# Proteins in the IgA1 immune-complex size-exclusion fraction of jacalin-purified human serum

Jacalin, a lectin that binds O-glycans including those on the IgA1 hinge, was used to pull IgA1 from human serum. The eluate was separated by size-exclusion chromatography, and the earliest, largest-size fraction was taken as circulating IgA1-containing immune complexes. Such complexes, formed when autoantibodies bind galactose-deficient IgA1, are thought to deposit in the kidney in IgA nephropathy. Serum came from patients and from healthy controls.

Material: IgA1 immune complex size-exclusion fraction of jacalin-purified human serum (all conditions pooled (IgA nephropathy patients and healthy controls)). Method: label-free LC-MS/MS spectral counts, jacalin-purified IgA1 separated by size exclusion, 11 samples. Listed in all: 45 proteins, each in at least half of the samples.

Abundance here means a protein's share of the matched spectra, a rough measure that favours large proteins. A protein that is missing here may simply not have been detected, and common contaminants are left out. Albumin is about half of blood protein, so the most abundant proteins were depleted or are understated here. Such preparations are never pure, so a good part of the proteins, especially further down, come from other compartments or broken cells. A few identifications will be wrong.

| gene | accession | share (ppm) | found in |
| --- | --- | --- | --- |
| APOB | P04114 | 190000 | 11/11 |
| IGHM | P01871 | 120000 | 11/11 |
| C4BPA | P04003 | 85000 | 11/11 |
| ALB | P02768 | 84000 | 11/11 |
| APOE | P02649 | 71000 | 11/11 |
| IGHA1 | P01876 | 69000 | 11/11 |
| APOA1 | P02647 | 67000 | 11/11 |
| APOC3 | P02656 | 38000 | 11/11 |
| FN1 | P02751 | 23000 | 11/11 |
| IGKC | P01834 | 21000 | 11/11 |
| APOC1 | P02654 | 21000 | 10/11 |
| IGLC2/IGLC3 | P0DOY2 | 20000 | 11/11 |
| HPR | P00739 | 17000 | 11/11 |
| LPA | P08519 | 16000 | 11/11 |
| CD5L | O43866 | 13000 | 10/11 |
| JCHAIN | P01591 | 13000 | 11/11 |
| PROS1 | P07225 | 12000 | 11/11 |
| APOC2 | P02655 | 12000 | 10/11 |
| CLU | P10909 | 12000 | 11/11 |
| C3 | P01024 | 9600 | 9/11 |
| APOA2 | P02652 | 9000 | 11/11 |
| HP | P00738 | 8500 | 11/11 |
| KNG1 | P01042 | 7700 | 11/11 |
| APOL1 | O14791 | 7000 | 11/11 |
| HRG | P04196 | 6600 | 10/11 |
| C4B | P0C0L5 | 6000 | 9/11 |
| VTN | P04004 | 5100 | 11/11 |
| FCGBP | Q9Y6R7 | 4700 | 10/11 |
| ITIH4 | Q14624 | 3900 | 9/11 |
| C4BPB | P20851 | 3600 | 10/11 |
| C4A/C4B | P0C0L4 | 2900 | 8/11 |
| ITIH2 | P19823 | 2400 | 9/11 |
| PIGR | P01833 | 2000 | 6/11 |
| IGKV3-20 | P01619 | 1900 | 7/11 |
| APOA4 | P06727 | 1600 | 6/11 |
| SAA4 | P35542 | 1500 | 8/11 |
| C1S | P09871 | 1400 | 9/11 |
| IGHA2 | P01877 | 1300 | 9/11 |
| AMBP | P02760 | 1200 | 8/11 |
| F2 | P00734 | 1000 | 9/11 |
| FCN2 | Q15485 | 690 | 7/11 |
| C9 | P02748 | 650 | 6/11 |
| APOC4 | P55056 | 530 | 8/11 |
| P0DOX6 | P0DOX6 | 520 | 7/11 |
| AHSG | P02765 | 370 | 7/11 |

Apolipoprotein B-100, IgM heavy chain, C4b-binding protein alpha chain, albumin and apolipoprotein E rank above IgA1 heavy chain, and other lipoprotein apolipoproteins (A-I, C-I, C-II, C-III, apolipoprotein(a)) are also present. Lipoproteins and IgM pentamers are as large as immune complexes and may co-elute with them, so not every protein in this fraction need be bound to IgA1.